**Nrf1 (Nuclear respiratory factor 1), Mus musculus**

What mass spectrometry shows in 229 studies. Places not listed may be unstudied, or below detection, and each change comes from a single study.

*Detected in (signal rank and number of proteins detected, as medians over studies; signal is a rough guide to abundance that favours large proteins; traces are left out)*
- inhibitory forebrain neurons: #860 of 3800 (1 study)
- hepatoma cells: #1700 of 8600 (1 study)
- thymus: #1700 of 7900 (2 studies)
- induced regulatory T cells: #1200 of 3800 (1 study)
- primary myoblasts: #1700 of 6000 (1 study)
- thoracic aorta: #2000 of 7900 (1 study)
- CD4+ T cells: #1900 of 7100 (7 studies, 1400 to 3900)
- pancreatic epithelial cells: #1700 of 5400 (1 study)
- spleen T cells: #1400 of 3300 (1 study)
- kidney glomerulus: #2400 of 8800 (1 study)
- neuroblastoma tumor: #2300 of 8200 (2 studies, 1800 to 2800)
- blood myeloid cells: #2000 of 6000 (1 study)
- embryonic cerebral cortex: #2000 of 6200 (2 studies, 1600 to 2500)
- spleen: #2400 of 8100 (7 studies, 1400 to 4200)
- retina: #1800 of 4600 (8 studies, middle half 1400 to 2000)
- activated B cells: #2400 of 7800 (2 studies, 2000 to 2800)
- pluripotent stem cells: #2300 of 7000 (1 study)
- spleen B cells: #2200 of 5900 (2 studies, 2000 to 2300)
- bone marrow: #2200 of 5700 (2 studies, 1800 to 2600)
- naive CD4+ T cells: #1800 of 3800 (3 studies, 1100 to 2900)
- bone marrow inflammatory monocytes: #2400 of 6700 (1 study)
- intestinal crypts: #1900 of 4100 (1 study)
- microglia: #2300 of 6300 (7 studies, 1100 to 3900)
- neural retina: #2300 of 6200 (2 studies, 2000 to 2700)
- spinal cord macrophages: #2700 of 8400 (1 study)
- pelvis: #2300 of 6100 (1 study)
- lineage-negative bone marrow cells: #1900 of 4000 (1 study)
- marginal zone B cells: #2100 of 4900 (1 study)
- splenic marginal zone B cells: #2100 of 4900 (1 study)
- activated splenocytes: #2200 of 5000 (1 study)
- glomerulus: #2400 of 6300 (3 studies, 1600 to 3500)
- splenic red pulp macrophages: #2500 of 6400 (1 study)
- femur: #2500 of 6200 (1 study)
- neocortex: #2300 of 5100 (1 study)
- forearm bone: #2600 of 6400 (1 study)
- cortical neurons: #2700 of 6900 (3 studies, 2400 to 4300)
- head: #2500 of 5800 (1 study)
- J774A.1 cells: #2500 of 5900 (1 study)
- bone marrow pro/pre-B cells: #2100 of 4200 (1 study)
- cerebellum: #2600 of 6300 (6 studies, 2200 to 3200)
- intestine: #2900 of 7800 (2 studies, 2200 to 3700)
- CD8+ T cells: #2800 of 6700 (10 studies, middle half 2000 to 3100)
- activated CD4+ T cells: #2400 of 4800 (1 study)
- T cells: #2700 of 6100 (3 studies, 2200 to 2700)
- somites: #3000 of 7500 (1 study)
- mast cells: #2800 of 6600 (1 study)
- hematopoietic progenitor cells: #2800 of 6600 (1 study)
- Th17 cells: #2700 of 6000 (1 study)
- naive CD8+ T cells: #2400 of 4700 (2 studies, 1900 to 3000)
- pancreatic cancer organoids: #2600 of 5100 (1 study)
- cultured microglia: #3000 of 7000 (1 study)
- retinal progenitor cells: #2500 of 4700 (1 study)
- liver endothelial cells: #2300 of 4100 (1 study)
- E0771 cells: #2800 of 6000 (1 study)
- spermatogonia: #2800 of 5900 (2 studies, 2100 to 3600)
- anterior presomitic mesoderm: #3200 of 7500 (1 study)
- RAW264.7 cells: #2800 of 5700 (2 studies, 2700 to 2900)
- cardiac outflow tract: #2900 of 6200 (1 study)
- B cells: #3100 of 6800 (2 studies, 1900 to 4200)
- embryo: #2800 of 5700 (1 study)
- embryonic stem cells: #2900 of 5700 (15 studies, middle half 2500 to 3200)
- CGR8 cells: #2900 of 6000 (1 study)
- mini-oocytes: #3000 of 6000 (1 study)
- spermatocytes: #3200 of 7000 (1 study)
- mIMCD-3 cells: #2700 of 5100 (2 studies, 2500 to 3000)
- muscle stem cells: #3000 of 5900 (2 studies, 2300 to 3700)
- pancreatic islets: #3600 of 8400 (3 studies, 3000 to 4500)
- Hoxb8-derived neutrophils: #2500 of 3900 (1 study)
- posterior presomitic mesoderm: #3400 of 7400 (1 study)
- cytotoxic T cells: #3200 of 6400 (4 studies, 3000 to 3500)
- peritoneal macrophages: #3300 of 6800 (1 study)
- hepatocytes: #2900 of 5300 (2 studies, 1900 to 3900)
- forebrain excitatory neurons: #2700 of 4700 (1 study)
- BMA3.1A7 cells: #3000 of 5500 (1 study)
- C2C12 cells: #3400 of 7200 (1 study)
- nucleus pulposus: #2700 of 4300 (1 study)
- lung adenocarcinoma cells: #3000 of 5500 (1 study)
- ovary: #3400 of 6900 (2 studies, 3100 to 3800)
- brain endothelial cells: #3300 of 6400 (2 studies, 3200 to 3300)
- glomeruli: #4100 of 9700 (1 study)
- skeletal muscle: #3600 of 7500 (2 studies, 2900 to 4300)
- γδT17 cells: #3200 of 6100 (1 study)
- IMG microglial cells: #3700 of 7700 (2 studies, 3400 to 4000)
- Hoxb8 progenitor cells: #2900 of 4800 (1 study)
- lymph node T cells: #3600 of 7000 (1 study)
- calvaria: #2900 of 4600 (1 study)
- NIH-3T3 cells: #3500 of 6800 (1 study)
- bone marrow monocytes: #2700 of 4100 (1 study)
- lung neutrophils: #2700 of 3800 (1 study)
- cardiomyocytes: #3200 of 5500 (1 study)
- liver-recruited macrophages: #2900 of 4600 (1 study)
- natural killer cells: #3000 of 4600 (1 study)
- T-cell blasts: #2800 of 4100 (1 study)
- kidney: #3800 of 7400 (3 studies, 3500 to 5100)
- testis: #4100 of 8400 (3 studies, 3100 to 5800)
- lung: #4000 of 7900 (7 studies, 1600 to 4900)
- stomach: #4100 of 8000 (2 studies, 3600 to 4500)
- gastruloids: #3400 of 5500 (1 study)
- immortalized bone marrow-derived macrophages: #3600 of 6300 (1 study)
- colon: #4300 of 8800 (3 studies, 4300 to 4700)
- blood progenitor cells: #4200 of 8300 (1 study)
- liver: #3800 of 6500 (12 studies, middle half 3300 to 4300)
- preosteoclasts: #3500 of 5600 (1 study)
- intestinal epithelial cells: #4100 of 7300 (1 study)
- immortalized macrophages: #3400 of 4900 (1 study)
- BV-2 cells: #4000 of 7100 (2 studies, 3500 to 4600)
- heart: #3700 of 6000 (2 studies, 3200 to 4300)
- sciatic nerve: #3700 of 5800 (2 studies, 2700 to 4600)
- spinal cord stem cell cultures: #3400 of 4900 (1 study)
- embryonic fibroblasts: #4100 of 6900 (10 studies, middle half 3600 to 4300)
- brown adipose tissue: #3900 of 6000 (2 studies, 3700 to 4000)
- cancer-associated fibroblasts: #3700 of 5500 (1 study)
- small cell lung cancer cells: #3800 of 5700 (1 study)
- LM3 cells: #3800 of 5800 (1 study)
- astrocytes: #4000 of 6200 (1 study)
- gonadal white adipocytes: #4500 of 7600 (1 study)
- bone marrow-derived macrophages: #4100 of 6300 (5 studies, 2300 to 4900)
- embryo head: #4500 of 7400 (1 study)
- lung fibroblasts: #4400 of 7100 (1 study)
- NSC-34 cells: #4200 of 6300 (1 study)
- round spermatids: #4400 of 7000 (1 study)
- kidney tubules: #4300 of 6600 (1 study)
- large intestine: #4600 of 7300 (1 study)
- brain: #4800 of 7800 (5 studies, 2300 to 5400)
- Th2 cells: #4700 of 7100 (1 study)
- colon epithelial cells: #4600 of 6800 (1 study)
- pancreatic cancer cells: #4800 of 7100 (1 study)
- pancreas: #4900 of 7400 (2 studies, 4600 to 5200)
- fibroblasts: #5100 of 7900 (1 study)
- Hepa 1-6 cells: #5000 of 7800 (1 study)
- forebrain: #5100 of 7600 (1 study)
- B16-F10 cells: #5100 of 7400 (1 study)
- primary neurons: #5900 of 9200 (1 study)
- hippocampus: #5700 of 8400 (1 study)

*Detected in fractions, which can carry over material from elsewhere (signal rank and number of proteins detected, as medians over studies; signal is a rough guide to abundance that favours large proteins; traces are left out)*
- embryonic stem cells, chromatin: #500 of 4200 (3 studies, 260 to 890)
- embryonic stem cells, nucleus: #850 of 6700 (1 study)
- pluripotent stem cells, chromatin: #1300 of 5600 (1 study)
- stem cells, chromatin: #1300 of 4300 (1 study)

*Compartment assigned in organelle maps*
- nuclear chromatin: E14TG2a cells
- chromatin: E14TG2a cells

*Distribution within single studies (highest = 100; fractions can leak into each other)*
- microglia 100, cultured microglia 15, BV-2 cells 5
- cerebellum 100, hippocampus 26, cerebral cortex 26
- fractions of neural stem cells: nucleus 100, cytosol 25, whole 25
- cerebellum 100, olfactory bulb 46, septum 36, striatum 28, down to frontal cortex 22
- fractions of 4T1 cells: small extracellular vesicles 100, 2800 g pellet 80, large extracellular vesicles 45, blebbisomes 35

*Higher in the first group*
- decellularized extracellular matrix of colon from mice; DSS colitis day 10 vs healthy: 2× (n=5)
- mouse embryonic fibroblasts and early iPSC colonies during reprogramming with Yamanaka factors; day 3 vs day 0 of reprogramming, wild-type: 1.7× (n=3)
- immortalized mouse embryonic fibroblasts; Lonp1 siRNA knockdown (48 h) vs non-targeting siRNA: quantified only in LONP1 KD (n=3)
- mouse embryonic stem cell-derived gastruloids; 120 h vs 0 h: 1.7× (n=3)
- intestinal epithelial cells isolated from the colon of mice; wild-type Citrobacter rodentium infection vs uninfected: 1.3× (n=2)
- mouse RAW264.7 macrophage cell line; IFN-γ and LPS (24 h) vs untreated: 3.7× (n=3, technical repeats)
- skeletal muscle of C57BL/6N mice; CAG-TFAM overexpression vs control: 3.5× (n=4)

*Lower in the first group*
- primary B cells from mouse lymph nodes, activated in culture; LPS + IL-4 stimulation vs naive: 2.8× (n=3)
- primary B cells from mouse lymph nodes; activated vs naive: 1.7× (n=3)
- CD19+ B cells sorted from lymph nodes of adult C57BL/6 mice; LPS and IL-4 (24 h) vs naive: 2.1× (n=3)
- B cells purified from lymph nodes of adult C57BL/6 mice; anti-CD40 (40 h) vs naive: 1.8× (n=3)
- B cells purified from lymph nodes of adult C57BL/6 mice; anti-CD40 + IL-4 (40 h) vs naive: 2.6× (n=3)
- B cells purified from lymph nodes of adult C57BL/6 mice; anti-IgM (40 h) vs naive: 2.6× (n=3)
- B cells purified from lymph nodes of adult C57BL/6 mice; anti-IgM + anti-CD40 (40 h) vs naive: 2.7× (n=3); this study has 2 more such comparisons
- CD8+ T cells from wild-type mice; CD3/CD28 stimulation for 48 h vs not stimulated, Foxk1 knockout: 2.6× (n=4)
- mouse E14Tg2a embryonic stem cells; CHIR99021 only (PD0325901 withdrawn) for 1 day vs 2iL: 1.8× (n=3)
- mouse EPP2 pancreatic cancer cells with doxycycline-induced Cas9; Ctu1 knockout vs control, both with 50 nM rapamycin: 1.8× (n=5)
- mouse EPP2 pancreatic cancer cells with doxycycline-induced Cas9; Elp3 knockout vs control, both with 50 nM rapamycin: 2× (n=5)
- inguinal white adipose tissue of adult male C57BL/6J mice; high-fat diet-induced obesity vs chow-fed control: 2.2× (n=5)
- kidney of C57BL/6J mice; 4 weeks vs 1 week of age: 1.9× (n=10)
- mouse kidney medullary (KM) cells; ethanol vs untreated, in Bbs4 knockout cells: quantified only in Bbs4 KO untreated (n=3)

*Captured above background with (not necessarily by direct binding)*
- ChIP pull-downs of crosslinked chromatin from mouse R1E embryonic stem cells; TRF2 ChIP vs IgG ChIP: quantified only in TRF2 ChIP (n=4)

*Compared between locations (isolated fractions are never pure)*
- Mus musculus; brain capillary fraction vs whole brain lysate: 3.1× higher (n=4)
- Mus musculus; cerebellum vs frontal cortex: 4× higher (n=8)
- Mus musculus; villi vs crypts, both pair-fed: 1.8× lower (n=7)
- mouse neural stem cells; nucleus vs whole cell input: 4.1× higher (n=4)
- mouse neural stem cells; nucleus vs cytosol: 3.9× higher (n=4)